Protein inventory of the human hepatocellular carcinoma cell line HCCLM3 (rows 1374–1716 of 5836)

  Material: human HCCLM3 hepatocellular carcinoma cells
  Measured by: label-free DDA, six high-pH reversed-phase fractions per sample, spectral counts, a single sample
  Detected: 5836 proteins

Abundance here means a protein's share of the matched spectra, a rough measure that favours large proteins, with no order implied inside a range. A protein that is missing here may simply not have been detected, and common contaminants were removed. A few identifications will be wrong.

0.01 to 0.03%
  ABCA1
  ABCC2
  ABCD3
  ABCF3
  ABR
  ACAA1
  ACOT7
  ADD1
  ADD3
  ADSL
  AGK
  AIP
  ALDH16A1
  ALDH1B1
  AMPD2
  ANKLE2
  ANKS1A
  ANO10
  ANO6
  AP1B1
  APLP2
  ARF6
  ARFGAP1
  ARIH1
  ARPC3
  ARPC5
  ASAP1
  ATG3
  ATP1B1
  ATP2C1
  ATP5F1C
  ATP5PO
  ATP6V1H
  ATXN2
  BAZ1A
  BCAT2
  BCL2L13
  BLVRA
  BMS1
  BOP1
  BRD4
  BTF3
  CAB39
  CALD1
  CAPZA1
  CASP8
  CCDC88A
  CD55
  CERT1
  CHMP4B
  CIT
  CLPB
  CMBL
  CNN2
  COG5
  COPE
  CPPED1
  CPT2
  CRNKL1
  CRTAP
  CSNK2A2
  CSRP1
  CSTF3
  CTNNBL1
  CTSA
  CTSL
  CUL2
  CYP24A1
  CYP2S1
  DCBLD2
  DCTN2
  DDX19A
  DDX24
  DDX27
  DDX41
  DDX51
  DECR2
  DERA
  DIDO1
  DIS3
  DNMBP
  DPYSL3
  DTYMK
  ECHS1
  EEF1A2
  EIF2B4
  EIF2B5
  EIF3F
  EIF3I
  EIF3K
  ELMO2
  ELP3
  EMD
  EMG1
  ENOPH1
  EPB41
  EPS15
  EPS8L2
  ERAP1
  ERC1
  ERMP1
  EWSR1
  EXOC1
  EXOC2
  EXOC3
  EXOC5
  EXOC7
  EXOSC10
  FAH
  FDPS
  FECH
  FERMT2
  FRYL
  FTSJ3
  FUS
  GATAD2B
  GEMIN4
  GET3
  GIGYF2
  GIPC1
  GLB1
  GLOD4
  GNA11
  GNL3
  GOLGA5
  GPS1
  GULP1
  GYS1
  HBS1L
  HEXB
  HGD
  HGS
  HLA-A
  HM13
  HMGA2
  HMGB2
  HP1BP3
  HPCAL1
  HSD17B12
  ICAM1
  IDH3B
  IGBP1
  IQGAP3
  ITGB5
  JAK1
  JMJD6
  KDM1A
  KDM3B
  KIF11
  KIF16B
  KNOP1
  LARS2
  LASP1
  LEMD3
  LMCD1
  LMO7
  LNPEP
  LPIN2
  LYAR
  MAP2K4
  MCMBP
  MECP2
  METTL13
  MGST3
  MID1
  MMS19
  MRPS27
  MTCL2
  MTHFD1L
  MYO9B
  NAA50
  NCAPH
  NCOR2
  NDUFA9
  NEDD4L
  NEK9
  NFS1
  NFX1
  NFXL1
  NIFK
  NLN
  NMD3
  NOL11
  NOLC1
  NQO1
  NRCAM
  NRDC
  NUCB1
  NUCB2
  NUFIP2
  NUP85
  OAT
  OCRL
  OPLAH
  P3H1
  PAF1
  PAFAH1B2
  PAK4
  PALLD
  PAPOLA
  PBDC1
  PBXIP1
  PCYOX1
  PDHA1
  PDLIM1
  PDXK
  PES1
  PEX5
  PGRMC1
  PHGDH
  PI4K2A
  PITPNA
  PLK1
  PML
  PMM2
  PMPCA
  PNN
  POLDIP2
  POLR1G
  PPAT
  PPP1R7
  PPP6C
  PPP6R1
  PRDX2
  PRDX4
  PRKACA
  PRKD2
  PRMT3
  PRPF3
  PSMA3
  PSMB4
  PSMD14
  PTPA
  PTPN12
  PTPRK
  RAB32
  RABEP1
  RABGGTA
  RAD23B
  RANBP1
  RAP1B
  RB1CC1
  RBM10
  RBM12
  RBM39
  RDH10
  RELCH
  RHOT2
  RIN2
  RNF20
  RNMT
  RNPS1
  RPL27A
  RPL28
  RPRD2
  RPS20
  RRP9
  RTF1
  RTRAF
  SAMD9
  SARS2
  SBNO1
  SCYL2
  SEC13
  SEC23IP
  SEC24D
  SEL1L
  SERPINB9
  SH3GL1
  SH3GLB1
  SH3KBP1
  SHC1
  SHCBP1
  SHTN1
  SLC12A2
  SLC1A5
  SLC27A4
  SNRNP40
  SNRPA1
  SNW1
  SNX5
  SNX6
  SON
  SPCS2
  SRC
  SRSF7
  SRSF9
  STAM
  STAU2
  STK4
  STT3B
  SYNE2
  TANC1
  TBC1D13
  TBC1D15
  TBCE
  TBK1
  TFG
  THADA
  THEM6
  THOC1
  TIPRL
  TK1
  TM9SF2
  TM9SF3
  TMEM214
  TMOD3
  TMX1
  TOMM40
  TOR1AIP2
  TPP2
  TPX2
  TRAPPC8
  TRIO
  TRPV2
  TSN
  TUT7
  UAP1L1
  UBE2Q1
  UBE3A
  UBE3C
  UBE4B
  UBR2
  UFD1
  USP4
  UTP15
  UTP25
  VIL1
  VIRMA
  VPS29
  WAPL
  WDR11
  WDR12
  WDR36
  WDR62
  XRCC1
  YARS2
  YKT6
  ZC3H11A
  ZC3H18
  ZNF326
  ZNF687
  ZNFX1